Arabidopsis thaliana Protein transport protein SEC23 B (SEC23B)

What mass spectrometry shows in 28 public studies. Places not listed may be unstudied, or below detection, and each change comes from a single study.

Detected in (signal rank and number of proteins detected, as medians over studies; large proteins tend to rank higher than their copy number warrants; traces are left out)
- cell suspension culture  rank 1100 of 4800 (1 study)
- leaf epidermis  rank 1200 of 3700 (1 study)
- mature pollen  rank 1300 of 3700 (1 study)
- root  rank 2200 of 6600 (5 studies, 700 to 4000)
- leaf epidermis (Arabidopsis thaliana with Fusarium graminearum)  rank 1700 of 3600 (1 study)
- seed  rank 2600 of 7800 (1 study)
- cultured cells  rank 1800 of 3500 (3 studies, 960 to 3200)
- seedling  rank 2200 of 5200 (10 studies, middle half 1900 to 2400)
- shoot  rank 2400 of 5200 (4 studies, 1400 to 3000)
- leaf  rank 2300 of 4300 (1 study)
- whole plant  rank 2500 of 4800 (4 studies, 1400 to 6900)

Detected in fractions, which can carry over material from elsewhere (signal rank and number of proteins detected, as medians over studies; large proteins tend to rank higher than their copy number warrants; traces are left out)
- cell suspension culture, soluble fraction  rank 910 of 6000 (1 study)

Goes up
- var1-1 mutant vs wild type, under cold stress at 12 °C — whole Arabidopsis thaliana plants — 1.7x (n=3)
- carbon starvation vs control with carbon, in atg7 knockout — Arabidopsis thaliana plants — 2x (n=4)
- nitrogen starvation vs control with nitrogen, in atg8 nine-gene mutant — Arabidopsis thaliana plants — 1.5x (n=4)

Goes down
- carbon starvation vs control with carbon, in atg8 nine-gene mutant — Arabidopsis thaliana plants — 2.5x (n=4)